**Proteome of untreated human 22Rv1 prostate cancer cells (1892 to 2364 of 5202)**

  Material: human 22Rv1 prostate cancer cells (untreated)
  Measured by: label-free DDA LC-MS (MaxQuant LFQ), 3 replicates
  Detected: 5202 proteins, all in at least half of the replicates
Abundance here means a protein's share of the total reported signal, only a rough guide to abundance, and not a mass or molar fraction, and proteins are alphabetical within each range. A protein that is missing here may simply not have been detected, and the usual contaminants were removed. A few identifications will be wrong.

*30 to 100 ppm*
Gene name	Accession	Protein
AARS2	Q5JTZ9	Alanine--tRNA ligase, mitochondrial
ABCB6	Q9NP58	ATP-binding cassette sub-family B member 6
ABCB7	O75027	Iron-sulfur clusters transporter ABCB7, mitochondrial
ABHD12	Q8N2K0	Lysophosphatidylserine lipase ABHD12
ABHD16A	O95870	Phosphatidylserine lipase ABHD16A
ACOX1	Q15067	Peroxisomal acyl-coenzyme A oxidase 1
ADD1	P35611	Alpha-adducin
ADISSP	Q9GZN8	Adipose-secreted signaling protein
ADPRS	Q9NX46	ADP-ribosylhydrolase ARH3
ADSS2	P30520	Adenylosuccinate synthetase isozyme 2
AGO2	Q9UKV8	Protein argonaute-2
AGPS	O00116	Alkyldihydroxyacetonephosphate synthase, peroxisomal
AK3	Q9UIJ7	GTP:AMP phosphotransferase AK3, mitochondrial
AKT1	P31749	RAC-alpha serine/threonine-protein kinase
ALDH16A1	Q8IZ83	Aldehyde dehydrogenase family 16 member A1
ALDH1B1	P30837	Aldehyde dehydrogenase X, mitochondrial
ALG5	Q9Y673	Dolichyl-phosphate beta-glucosyltransferase
ANKHD1	Q8IWZ3	Ankyrin repeat and KH domain-containing protein 1
AP1S1	P61966	AP-1 complex subunit sigma-1A
ARF6	P62330	ADP-ribosylation factor 6
ARFIP1	P53367	Arfaptin-1
ARFIP2	P53365	Arfaptin-2
ARG2	P78540	Arginase-2, mitochondrial
ARID2	Q68CP9	AT-rich interactive domain-containing protein 2
ARL2	P36404	ADP-ribosylation factor-like protein 2
ARL6IP5	O75915	PRA1 family protein 3
ARMC10	Q8N2F6	Armadillo repeat-containing protein 10
ARMT1	Q9H993	Damage-control phosphatase ARMT1
ASH2L	Q9UBL3	Set1/Ash2 histone methyltransferase complex subunit ASH2
ASL	P04424	Argininosuccinate lyase
ATAD2	Q6PL18	ATPase family AAA domain-containing protein 2
ATAD3B	Q5T9A4	ATPase family AAA domain-containing protein 3B
ATG3	Q9NT62	Ubiquitin-like-conjugating enzyme ATG3
ATP6AP1	Q15904	V-type proton ATPase subunit S1
ATP6V1G1	O75348	V-type proton ATPase subunit G 1
ATRX	P46100	Transcriptional regulator ATRX
AZGP1	P25311	Zinc-alpha-2-glycoprotein
BAZ2A	Q9UIF9	Bromodomain adjacent to zinc finger domain protein 2A
BCKDHA	P12694	2-oxoisovalerate dehydrogenase subunit alpha, mitochondrial
BCL2L13	Q9BXK5	Bcl-2-like protein 13
BDH2	Q9BUT1	Dehydrogenase/reductase SDR family member 6
BOLA2	Q9H3K6	BolA-like protein 2
BOP1	Q14137	Ribosome biogenesis protein BOP1
C11orf68	Q9H3H3	UPF0696 protein C11orf68
C2CD5	Q86YS7	C2 domain-containing protein 5
C8orf82	Q6P1X6	UPF0598 protein C8orf82
CARHSP1	Q9Y2V2	Calcium-regulated heat-stable protein 1
CASK	O14936	Peripheral plasma membrane protein CASK
CBX1	P83916	Chromobox protein homolog 1
CD47	Q08722	Leukocyte surface antigen CD47
CDKN2AIP	Q9NXV6	CDKN2A-interacting protein
CETN2	P41208	Centrin-2
CHCHD6	Q9BRQ6	MICOS complex subunit MIC25
CHD1L	Q86WJ1	Chromodomain-helicase-DNA-binding protein 1-like
CHID1	Q9BWS9	Chitinase domain-containing protein 1
CHLSN	Q9BRJ6	Protein cholesin
CHP1	Q99653	Calcineurin B homologous protein 1
CLASP2	O75122	CLIP-associating protein 2
CLCC1	Q96S66	Chloride channel CLIC-like protein 1
CLNS1A	P54105	Methylosome subunit pICln
CLPTM1	O96005	Putative lipid scramblase CLPTM1
CLU	P10909	Clusterin
CMBL	Q96DG6	Carboxymethylenebutenolidase homolog
CNOT9	Q92600	CCR4-NOT transcription complex subunit 9
COG4	Q9H9E3	Conserved oligomeric Golgi complex subunit 4
COG6	Q9Y2V7	Conserved oligomeric Golgi complex subunit 6
COPG2	Q9UBF2	Coatomer subunit gamma-2
COQ9	O75208	Ubiquinone biosynthesis protein COQ9, mitochondrial
CPD	O75976	Carboxypeptidase D
CPNE1	Q99829	Copine-1
CPSF7	Q8N684	Cleavage and polyadenylation specificity factor subunit 7
CRK	P46108	Adapter molecule crk
CROT	Q9UKG9	Peroxisomal carnitine O-octanoyltransferase
CSK	P41240	Tyrosine-protein kinase CSK
CSNK1A1	P48729	Casein kinase I isoform alpha
CSNK2A2	P19784	Casein kinase II subunit alpha'
CSTF1	Q05048	Cleavage stimulation factor subunit 1
CSTF2	P33240	Cleavage stimulation factor subunit 2
CSTF2T	Q9H0L4	Cleavage stimulation factor subunit 2 tau variant
CTNNA2	P26232	Catenin alpha-2
CTSA	P10619	Lysosomal protective protein
CUL1	Q13616	Cullin-1
DBR1	Q9UK59	Lariat debranching enzyme
DDI2	Q5TDH0	Protein DDI1 homolog 2
DDX19B	Q9UMR2	ATP-dependent RNA helicase DDX19B
DDX20	Q9UHI6	Probable ATP-dependent RNA helicase DDX20
DDX56	Q9NY93	Probable ATP-dependent RNA helicase DDX56
DENR	O43583	Density-regulated protein
DFFA	O00273	DNA fragmentation factor subunit alpha
DHCR7	Q9UBM7	7-dehydrocholesterol reductase
DHFR	P00374	Dihydrofolate reductase
DHPS	P49366	Deoxyhypusine synthase
DHX16	O60231	Pre-mRNA-splicing factor ATP-dependent RNA helicase DHX16
DLG1	Q12959	Disks large homolog 1
DNAJC11	Q9NVH1	DnaJ homolog subfamily C member 11
DNAJC19	Q96DA6	Mitochondrial import inner membrane translocase subunit TIM14
DNAJC7	Q99615	DnaJ homolog subfamily C member 7
DPM3	Q9P2X0	Dolichol-phosphate mannosyltransferase subunit 3
DPP9	Q86TI2	Dipeptidyl peptidase 9
DYNC1LI2	O43237	Cytoplasmic dynein 1 light intermediate chain 2
DYNC2H1	Q8NCM8	Cytoplasmic dynein 2 heavy chain 1
EEFSEC	P57772	Selenocysteine-specific elongation factor
EIF2B2	P49770	Translation initiation factor eIF2B subunit beta
EIF2B3	Q9NR50	Translation initiation factor eIF2B subunit gamma
ELP1	O95163	Elongator complex protein 1
ELP3	Q9H9T3	Elongator complex protein 3
EMC1	Q8N766	ER membrane protein complex subunit 1
EMG1	Q92979	Ribosomal RNA small subunit methyltransferase NEP1
EML4	Q9HC35	Echinoderm microtubule-associated protein-like 4
ENY2	Q9NPA8	Transcription and mRNA export factor ENY2
EPHA3	P29320	Ephrin type-A receptor 3
ERAP1	Q9NZ08	Endoplasmic reticulum aminopeptidase 1
ERG28	Q9UKR5	Ergosterol biosynthetic protein 28 homolog
ETFDH	Q16134	Electron transfer flavoprotein-ubiquinone oxidoreductase, mitochondrial
EXOC7	Q9UPT5	Exocyst complex component 7
EXOSC2	Q13868	Exosome complex component RRP4
EXOSC6	Q5RKV6	Exosome complex component MTR3
EXOSC7	Q15024	Exosome complex component RRP42
FAF1	Q9UNN5	FAS-associated factor 1
FAF2	Q96CS3	FAS-associated factor 2
FAHD1	Q6P587	Oxaloacetate tautomerase FAHD1, mitochondrial
FAM91A1	Q658Y4	Protein FAM91A1
FDXR	P22570	NADPH:adrenodoxin oxidoreductase, mitochondrial
FKBP10	Q96AY3	Peptidyl-prolyl cis-trans isomerase FKBP10
FKBP15	Q5T1M5	FK506-binding protein 15
FLAD1	Q8NFF5	FAD synthase
FN3K	Q9H479	Fructosamine-3-kinase
FN3KRP	Q9HA64	Ketosamine-3-kinase
FOXRED1	Q96CU9	FAD-dependent oxidoreductase domain-containing protein 1
FTSJ3	Q8IY81	pre-rRNA 2'-O-ribose RNA methyltransferase FTSJ3
GABARAPL2	P60520	Gamma-aminobutyric acid receptor-associated protein-like 2
GALE	Q14376	UDP-glucose 4-epimerase
GALNT2	Q10471	Polypeptide N-acetylgalactosaminyltransferase 2
GAPVD1	Q14C86	GTPase-activating protein and VPS9 domain-containing protein 1
GCDH	Q92947	Glutaryl-CoA dehydrogenase, mitochondrial
GDAP1	Q8TB36	Ganglioside-induced differentiation-associated protein 1
GET4	Q7L5D6	Golgi to ER traffic protein 4 homolog
GIPC1	O14908	PDZ domain-containing protein GIPC1
GLRX5	Q86SX6	Glutaredoxin-related protein 5, mitochondrial
GMPPA	Q96IJ6	Mannose-1-phosphate guanylyltransferase regulatory subunit alpha
GNG5	P63218	Guanine nucleotide-binding protein G(I)/G(S)/G(O) subunit gamma-5
GNL1	P36915	Guanine nucleotide-binding protein-like 1
GNPNAT1	Q96EK6	Glucosamine 6-phosphate N-acetyltransferase
GOLT1B	Q9Y3E0	Vesicle transport protein GOT1B
GPAA1	O43292	GPI-anchor transamidase component GPAA1
GPHN	Q9NQX3	Gephyrin
GPX1	P07203	Glutathione peroxidase 1
GPX4	P36969	Phospholipid hydroperoxide glutathione peroxidase GPX4
GRWD1	Q9BQ67	Glutamate-rich WD repeat-containing protein 1
GSTZ1	O43708	Maleylacetoacetate isomerase
GTF2F1	P35269	General transcription factor IIF subunit 1
GTPBP1	O00178	GTP-binding protein 1
GTPBP10	A4D1E9	GTP-binding protein 10
GTPBP6	O43824	Putative GTP-binding protein 6
HDAC2	Q92769	Histone deacetylase 2
HEBP1	Q9NRV9	Heme-binding protein 1
HEXA	P06865	Beta-hexosaminidase subunit alpha
HGH1	Q9BTY7	Protein HGH1 homolog
HGS	O14964	Hepatocyte growth factor-regulated tyrosine kinase substrate
HIBCH	Q6NVY1	3-hydroxyisobutyryl-CoA hydrolase, mitochondrial
HINT3	Q9NQE9	Adenosine 5'-monophosphoramidase HINT3
HIP1	O00291	Huntingtin-interacting protein 1
HK2	P52789	Hexokinase-2
HMCES	Q96FZ2	Abasic site processing protein HMCES
HMGA1	P17096	High mobility group protein HMG-I/HMG-Y
HNRNPLL	Q8WVV9	Heterogeneous nuclear ribonucleoprotein L-like
HPCAL1	P37235	Hippocalcin-like protein 1
HRAS	P01112	GTPase HRas
HSPBP1	Q9NZL4	Hsp70-binding protein 1
IAH1	Q2TAA2	Isoamyl acetate-hydrolyzing esterase 1 homolog
IDE	P14735	Insulin-degrading enzyme
IDH3G	P51553	Isocitrate dehydrogenase [NAD] subunit gamma, mitochondrial
IKBKB	O14920	Inhibitor of nuclear factor kappa-B kinase subunit beta
ILKAP	Q9H0C8	Integrin-linked kinase-associated serine/threonine phosphatase 2C
ILVBL	A1L0T0	2-hydroxyacyl-CoA lyase 2
IPO8	O15397	Importin-8
IQGAP3	Q86VI3	Ras GTPase-activating-like protein IQGAP3
IRF2BP2	Q7Z5L9	Interferon regulatory factor 2-binding protein 2
IRGQ	Q8WZA9	Immunity-related GTPase family Q protein
IST1	P53990	IST1 homolog
ITGA2	P17301	Integrin alpha-2
ITGAV	P06756	Integrin alpha-V
ITPR3	Q14573	Inositol 1,4,5-trisphosphate-gated calcium channel ITPR3
KIF1A	Q12756	Kinesin-like protein KIF1A
KIFBP	Q96EK5	KIF-binding protein
KLC1	Q07866	Kinesin light chain 1
KNTC1	P50748	Kinetochore-associated protein 1
KPNA2	P52292	Importin subunit alpha-1
LAMTOR3	Q9UHA4	Ragulator complex protein LAMTOR3
LARP4	Q71RC2	La-related protein 4
LARP4B	Q92615	La-related protein 4B
LEMD3	Q9Y2U8	Inner nuclear membrane protein Man1
LIG1	P18858	DNA ligase 1
LNPEP	Q9UIQ6	Leucyl-cystinyl aminopeptidase
LSM2	Q9Y333	U6 snRNA-associated Sm-like protein LSm2
LSR	Q86X29	Lipolysis-stimulated lipoprotein receptor
LUC7L	Q9NQ29	Putative RNA-binding protein Luc7-like 1
LYPLA2	O95372	Acyl-protein thioesterase 2
LYRM7	Q5U5X0	Complex III assembly factor LYRM7
LZTFL1	Q9NQ48	Leucine zipper transcription factor-like protein 1
MAL2	Q969L2	Protein MAL2
MAN2B1	O00754	Lysosomal alpha-mannosidase
MAP7	Q14244	Ensconsin
MAPK14	Q16539	Mitogen-activated protein kinase 14
MARK2	Q7KZI7	Serine/threonine-protein kinase MARK2
MAVS	Q7Z434	Mitochondrial antiviral-signaling protein
MBOAT7	Q96N66	Membrane-bound acylglycerophosphatidylinositol O-acyltransferase MBOAT7
MED17	Q9NVC6	Mediator of RNA polymerase II transcription subunit 17
MEMO1	Q9Y316	Protein MEMO1
METAP2	P50579	Methionine aminopeptidase 2
METTL13	Q8N6R0	eEF1A lysine and N-terminal methyltransferase
MLH1	P40692	DNA mismatch repair protein Mlh1
MMTAG2	Q9BU76	Multiple myeloma tumor-associated protein 2
MOV10	Q9HCE1	Helicase MOV-10
MPHOSPH10	O00566	U3 small nucleolar ribonucleoprotein protein MPP10
MPRIP	Q6WCQ1	Myosin phosphatase Rho-interacting protein
MRPL14	Q6P1L8	Large ribosomal subunit protein uL14m
MRPL21	Q7Z2W9	Large ribosomal subunit protein bL21m
MRPL23	Q16540	Large ribosomal subunit protein uL23m
MRPL27	Q9P0M9	Large ribosomal subunit protein bL27m
MRPL28	Q13084	Large ribosomal subunit protein bL28m
MRPL41	Q8IXM3	Large ribosomal subunit protein mL41
MRPL43	Q8N983	Large ribosomal subunit protein mL43
MRPL45	Q9BRJ2	Large ribosomal subunit protein mL45
MRPL48	Q96GC5	Large ribosomal subunit protein mL48
MRPL53	Q96EL3	Large ribosomal subunit protein mL53
MRPS18A	Q9NVS2	Large ribosomal subunit protein mL66
MRPS18B	Q9Y676	Small ribosomal subunit protein mS40
MRPS2	Q9Y399	Small ribosomal subunit protein uS2m
MRPS24	Q96EL2	Small ribosomal subunit protein uS3m
MRPS25	P82663	Small ribosomal subunit protein mS25
MRPS5	P82675	Small ribosomal subunit protein uS5m
MRRF	Q96E11	Ribosome-recycling factor, mitochondrial
MSI2	Q96DH6	RNA-binding protein Musashi homolog 2
MT-ATP8	P03928	ATP synthase F(0) complex subunit 8
MT-ND1	P03886	NADH-ubiquinone oxidoreductase chain 1
MTHFD1L	Q6UB35	Monofunctional C1-tetrahydrofolate synthase, mitochondrial
MTHFD2	P13995	Bifunctional methylenetetrahydrofolate dehydrogenase/cyclohydrolase, mitochondrial
MTOR	P42345	Serine/threonine-protein kinase mTOR
MTX2	O75431	Metaxin-2
MVD	P53602	Diphosphomevalonate decarboxylase
MYCBP	Q99417	c-Myc-binding protein
MYG1	Q9HB07	MYG1 exonuclease
MYO1B	O43795	Unconventional myosin-Ib
NAPG	Q99747	Gamma-soluble NSF attachment protein
NCAPH	Q15003	Condensin complex subunit 2
NDRG3	Q9UGV2	Protein NDRG3
NDUFB3	O43676	NADH dehydrogenase [ubiquinone] 1 beta subcomplex subunit 3
NDUFB5	O43674	NADH dehydrogenase [ubiquinone] 1 beta subcomplex subunit 5, mitochondrial
NDUFB8	O95169	NADH dehydrogenase [ubiquinone] 1 beta subcomplex subunit 8, mitochondrial
NDUFB9	Q9Y6M9	NADH dehydrogenase [ubiquinone] 1 beta subcomplex subunit 9
NEK9	Q8TD19	Serine/threonine-protein kinase Nek9
NELFA	Q9H3P2	Negative elongation factor A
NELFCD	Q8IXH7	Negative elongation factor C/D
NENF	Q9UMX5	Neudesin
NFKB2	Q00653	Nuclear factor NF-kappa-B p100 subunit
NHP2	Q9NX24	H/ACA ribonucleoprotein complex subunit 2
NIBAN1	Q9BZQ8	Protein Niban 1
NIF3L1	Q9GZT8	NIF3-like protein 1
NIFK	Q9BYG3	MKI67 FHA domain-interacting nucleolar phosphoprotein
NIN	Q8N4C6	Ninein
NIP7	Q9Y221	60S ribosome subunit biogenesis protein NIP7 homolog
NKRF	O15226	NF-kappa-B-repressing factor
NLRX1	Q86UT6	NLR family member X1
NOC2L	Q9Y3T9	Nucleolar complex protein 2 homolog
NOC3L	Q8WTT2	Nucleolar complex protein 3 homolog
NOC4L	Q9BVI4	Nucleolar complex protein 4 homolog
NOL6	Q9H6R4	Nucleolar protein 6
NOP10	Q9NPE3	H/ACA ribonucleoprotein complex subunit 3
NOP14	P78316	Nucleolar protein 14
NOP16	Q9Y3C1	Nucleolar protein 16
NSUN5	Q96P11	28S rRNA (cytosine-C(5))-methyltransferase
NT5C3A	Q9H0P0	Cytosolic 5'-nucleotidase 3A
NUDT1	P36639	Oxidized purine nucleoside triphosphate hydrolase
NUDT19	A8MXV4	Acyl-coenzyme A diphosphatase NUDT19
NUP188	Q5SRE5	Nucleoporin NUP188
NUP35	Q8NFH5	Nucleoporin NUP35
NUP37	Q8NFH4	Nucleoporin Nup37
NUP85	Q9BW27	Nuclear pore complex protein Nup85
OAT	P04181	Ornithine aminotransferase, mitochondrial
OCRL	Q01968	Inositol polyphosphate 5-phosphatase OCRL
PAIP1	Q9H074	Polyadenylate-binding protein-interacting protein 1
PANK4	Q9NVE7	4'-phosphopantetheine phosphatase
PARN	O95453	Poly(A)-specific ribonuclease PARN
PAWR	Q96IZ0	PRKC apoptosis WT1 regulator protein
PCYT1A	P49585	Choline-phosphate cytidylyltransferase A
PDIA5	Q14554	Protein disulfide-isomerase A5
PDPR	Q8NCN5	Pyruvate dehydrogenase phosphatase regulatory subunit, mitochondrial
PEF1	Q9UBV8	Peflin
PEG10	Q86TG7	Retrotransposon-derived protein PEG10
PEX19/DCAF8	P40855	Peroxisomal biogenesis factor 19
PFDN1	O60925	Prefoldin subunit 1
PFDN4	Q9NQP4	Prefoldin subunit 4
PGP	A6NDG6	Glycerol-3-phosphate phosphatase
PHF5A	Q7RTV0	PHD finger-like domain-containing protein 5A
PHPT1	Q9NRX4	14 kDa phosphohistidine phosphatase
PIGS	Q96S52	GPI-anchor transamidase component PIGS
PIR	O00625	Pirin
PITHD1	Q9GZP4	PITH domain-containing protein 1
PLGRKT	Q9HBL7	Plasminogen receptor (KT)
PMS2	P54278	Mismatch repair endonuclease PMS2
PNKP	Q96T60	Bifunctional polynucleotide phosphatase/kinase
PNPLA6	Q8IY17	Patatin-like phospholipase domain-containing protein 6
POFUT1	Q9H488	GDP-fucose protein O-fucosyltransferase 1
POLA1	P09884	DNA polymerase alpha catalytic subunit
POLE3	Q9NRF9	DNA polymerase epsilon subunit 3
POLR2E	P19388	DNA-directed RNA polymerases I, II, and III subunit RPABC1
PPID	Q08752	Peptidyl-prolyl cis-trans isomerase D
PPIL1	Q9Y3C6	Peptidyl-prolyl cis-trans isomerase-like 1
PPM1A	P35813	Protein phosphatase 1A
PPOX	P50336	Protoporphyrinogen oxidase
PPP1R14B	Q96C90	Protein phosphatase 1 regulatory subunit 14B
PPP1R8	Q12972	Nuclear inhibitor of protein phosphatase 1
PPP6C	O00743	Serine/threonine-protein phosphatase 6 catalytic subunit
PPT1	P50897	Palmitoyl-protein thioesterase 1
PREB	Q9HCU5	Guanine nucleotide-exchange factor SEC12
PRKAG1	P54619	5'-AMP-activated protein kinase subunit gamma-1
PRKRA	O75569	Interferon-inducible double-stranded RNA-dependent protein kinase activator A
PRP4K	Q13523	Serine/threonine-protein kinase PRP4 homolog
PSMD9	O00233	26S proteasome non-ATPase regulatory subunit 9
PTGR2	Q8N8N7	Prostaglandin reductase 2
PTK2	Q05397	Focal adhesion kinase 1
PTRHD1	Q6GMV3	Putative peptidyl-tRNA hydrolase PTRHD1
PUM1	Q14671	Pumilio homolog 1
PXMP2	Q9NR77	Peroxisomal membrane protein 2
PYGB	P11216	Glycogen phosphorylase, brain form
QRICH1	Q2TAL8	Transcriptional regulator QRICH1
RAB3GAP2	Q9H2M9	Rab3 GTPase-activating protein non-catalytic subunit
RAB5A	P20339	Ras-related protein Rab-5A
RAB8A	P61006	Ras-related protein Rab-8A
RAD23A	P54725	UV excision repair protein RAD23 homolog A
RAE1	P78406	mRNA export factor RAE1
RAI14	Q9P0K7	Ankycorbin
RALA	P11233	Ras-related protein Ral-A
RBBP6	Q7Z6E9	E3 ubiquitin-protein ligase RBBP6
RBM12B	Q8IXT5	RNA-binding protein 12B
RBM22	Q9NW64	Pre-mRNA-splicing factor RBM22
RBM28	Q9NW13	RNA-binding protein 28
RDH13	Q8NBN7	Retinol dehydrogenase 13
REEP5	Q00765	Receptor expression-enhancing protein 5
RELCH	Q9P260	RAB11-binding protein RELCH
RFC1	P35251	Replication factor C subunit 1
RHEB	Q15382	GTP-binding protein Rheb
RIC8A	Q9NPQ8	Chaperone Ric-8A
RMDN3	Q96TC7	Regulator of microtubule dynamics protein 3
RNMT	O43148	mRNA cap guanine-N(7) methyltransferase
ROCK1	Q13464	Rho-associated protein kinase 1
RPF2	Q9H7B2	Ribosome production factor 2 homolog
RPRD2	Q5VT52	Regulation of nuclear pre-mRNA domain-containing protein 2
RPS27L	Q71UM5	Ribosomal protein eS27-like
RRAGA/RRAGB	Q7L523	Ras-related GTP-binding protein A
RRM2	P31350	Ribonucleoside-diphosphate reductase subunit M2
RRS1	Q15050	Ribosome biogenesis regulatory protein homolog
RTCA	O00442	RNA 3'-terminal phosphate cyclase
RTTN	Q86VV8	Rotatin
RUFY1	Q96T51	RUN and FYVE domain-containing protein 1
SAP18	O00422	Histone deacetylase complex subunit SAP18
SAR1B	Q9Y6B6	Small COPII coat GTPase SAR1B
SARS2	Q9NP81	Serine--tRNA ligase, mitochondrial
SCAF8	Q9UPN6	SR-related and CTD-associated factor 8
SCAMP1	O15126	Secretory carrier-associated membrane protein 1
SCO1	O75880	Protein SCO1 homolog, mitochondrial
SDAD1	Q9NVU7	Protein SDA1 homolog
SDHC	Q99643	Succinate dehydrogenase cytochrome b560 subunit, mitochondrial
SEC24A	O95486	Protein transport protein Sec24A
SEH1L	Q96EE3	Nucleoporin SEH1
SF3B5	Q9BWJ5	Splicing factor 3B subunit 5
SH3BGRL3	Q9H299	SH3 domain-binding glutamic acid-rich-like protein 3
SKIC8	Q9GZS3	Superkiller complex protein 8
SLC12A7	Q9Y666	Solute carrier family 12 member 7
SLC1A5	Q15758	Neutral amino acid transporter B(0)
SLC25A12	O75746	Electrogenic aspartate/glutamate antiporter SLC25A12, mitochondrial
SLC27A3	Q5K4L6	Long-chain fatty acid transport protein 3
SLC2A1	P11166	Solute carrier family 2, facilitated glucose transporter member 1
SMS	P52788	Spermine synthase
SNAP23	O00161	Synaptosomal-associated protein 23
SNRPB2	P08579	U2 small nuclear ribonucleoprotein B''
SNX12	Q9UMY4	Sorting nexin-12
SNX5	Q9Y5X3	Sorting nexin-5
SPTBN2	O15020	Spectrin beta chain, non-erythrocytic 2
SPTLC1	O15269	Serine palmitoyltransferase 1
SRC	P12931	Proto-oncogene tyrosine-protein kinase Src
SRPK1	Q96SB4	SRSF protein kinase 1
SRPK2	P78362	SRSF protein kinase 2
SSH3	Q8TE77	Protein phosphatase Slingshot homolog 3
SSX2	Q16385	Protein SSX2
STAT3	P40763	Signal transducer and activator of transcription 3
STIM1	Q13586	Stromal interaction molecule 1
STK26	Q9P289	Serine/threonine-protein kinase 26
STX12	Q86Y82	Syntaxin-12
STX5	Q13190	Syntaxin-5
SUN1	O94901	SUN domain-containing protein 1
SYNE2	Q8WXH0	Nesprin-2
SYNJ2BP	P57105	Synaptojanin-2-binding protein
SYPL1	Q16563	Synaptophysin-like protein 1
TAF15	Q92804	TATA-binding protein-associated factor 2N
TBCE	Q15813	Tubulin-specific chaperone E
TBL2	Q9Y4P3	Transducin beta-like protein 2
TCEAL4	Q96EI5	Transcription elongation factor A protein-like 4
TERF2IP	Q9NYB0	Telomeric repeat-binding factor 2-interacting protein 1
TEX264	Q9Y6I9	Testis-expressed protein 264
TFB2M	Q9H5Q4	Dimethyladenosine transferase 2, mitochondrial
TGOLN2	O43493	Trans-Golgi network integral membrane protein 2
THNSL1	Q8IYQ7	Threonine synthase-like 1
THOC1	Q96FV9	THO complex subunit 1
THUMPD3	Q9BV44	tRNA (guanine(6)-N(2))-methyltransferase THUMP3
TJP2	Q9UDY2	Tight junction protein 2
TLE3	Q04726	Transducin-like enhancer protein 3
TM9SF2	Q99805	Transmembrane 9 superfamily member 2
TM9SF4	Q92544	Transmembrane 9 superfamily member 4
TMCO1	Q9UM00	Calcium load-activated calcium channel
TMED5	Q9Y3A6	Transmembrane emp24 domain-containing protein 5
TMEM256	Q8N2U0	Transmembrane protein 256
TMEM63A	O94886	Mechanosensitive cation channel TMEM63A
TMT1B	Q6UX53	Thiol S-methyltransferase TMT1B
TNPO2	O14787	Transportin-2
TOMM34	Q15785	Mitochondrial import receptor subunit TOM34
TOR1AIP2	Q8NFQ8	Torsin-1A-interacting protein 2
TPM2	P07951	Tropomyosin beta chain
TPMT	P51580	Thiopurine S-methyltransferase
TRIM24	O15164	Transcription intermediary factor 1-alpha
TRIM36	Q9NQ86	E3 ubiquitin-protein ligase TRIM36
TRMT112	Q9UI30	Multifunctional methyltransferase subunit TRM112-like protein
TSNAX	Q99598	Translin-associated protein X
TSR1	Q2NL82	Pre-rRNA-processing protein TSR1 homolog
TXLNA	P40222	Alpha-taxilin
TXN2	Q99757	Thioredoxin, mitochondrial
TXNDC12	O95881	Thioredoxin domain-containing protein 12
UAP1	Q16222	UDP-N-acetylhexosamine pyrophosphorylase
UBE2E2	Q96LR5	Ubiquitin-conjugating enzyme E2 E2
UBE2O	Q9C0C9	(E3-independent) E2 ubiquitin-conjugating enzyme
UBFD1	O14562	Ubiquitin domain-containing protein UBFD1
UBLCP1	Q8WVY7	Ubiquitin-like domain-containing CTD phosphatase 1
UBQLN4	Q9NRR5	Ubiquilin-4
UBR5	O95071	E3 ubiquitin-protein ligase UBR5
UFM1	P61960	Ubiquitin-fold modifier 1
UNC13B	O14795	Protein unc-13 homolog B
UNG	P13051	Uracil-DNA glycosylase
UQCR10	Q9UDW1	Cytochrome b-c1 complex subunit 9
UROD	P06132	Uroporphyrinogen decarboxylase
UTP14A	Q9BVJ6	U3 small nucleolar RNA-associated protein 14 homolog A
UTP15	Q8TED0	U3 small nucleolar RNA-associated protein 15 homolog
UTP20	O75691	Small subunit processome component 20 homolog
VAMP8	Q9BV40	Vesicle-associated membrane protein 8
VASP	P50552	Vasodilator-stimulated phosphoprotein
VPS13C	Q709C8	Intermembrane lipid transfer protein VPS13C
VPS16	Q9H269	Vacuolar protein sorting-associated protein 16 homolog
VPS33A	Q96AX1	Vacuolar protein sorting-associated protein 33A
VPS4A	Q9UN37	Vacuolar protein sorting-associated protein 4A
VTA1	Q9NP79	Vacuolar protein sorting-associated protein VTA1 homolog
WASHC4	Q2M389	WASH complex subunit 4
WASHC5	Q12768	WASH complex subunit 5
WBP2	Q969T9	WW domain-binding protein 2
WDR12	Q9GZL7	Ribosome biogenesis protein WDR12
WDR3	Q9UNX4	WD repeat-containing protein 3
WDR43	Q15061	WD repeat-containing protein 43
WDR5	P61964	WD repeat-containing protein 5
WDR77	Q9BQA1	Methylosome protein WDR77
WTAP	Q15007	Pre-mRNA-splicing regulator WTAP
XPC	Q01831	DNA repair protein complementing XP-C cells
XRCC1	P18887	DNA repair protein XRCC1
YBX2	Q9Y2T7	Y-box-binding protein 2
YME1L1	Q96TA2	ATP-dependent zinc metalloprotease YME1L1
YTHDC1	Q96MU7	YTH domain-containing protein 1
YTHDF3	Q7Z739	YTH domain-containing family protein 3
ZC3H11A	O75152	Zinc finger CCCH domain-containing protein 11A
ZC3H15	Q8WU90	Zinc finger CCCH domain-containing protein 15
ZC3H4	Q9UPT8	Zinc finger CCCH domain-containing protein 4
ZMPSTE24	O75844	CAAX prenyl protease 1 homolog
ZNF207	O43670	BUB3-interacting and GLEBS motif-containing protein ZNF207
ZNF24	P17028	Zinc finger protein 24
ZNF512	Q96ME7	Zinc finger protein 512
ZYX	Q15942	Zyxin